Title: A0A131Y1T9 putative fructose-16-bisphosphatase, Ixodes ricinus

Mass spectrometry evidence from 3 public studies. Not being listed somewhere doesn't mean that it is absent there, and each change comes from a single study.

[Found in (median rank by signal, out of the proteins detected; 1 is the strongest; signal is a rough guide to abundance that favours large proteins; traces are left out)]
- midgut; rank 190 of 800 (3 studies, 120 to 250)

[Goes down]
- 4 days after detachment vs unfed [midgut of adult female Ixodes ricinus ticks]: 1.9x (n=3)
- 6 days after detachment vs unfed [midgut of adult female Ixodes ricinus ticks]: 2.2x (n=3)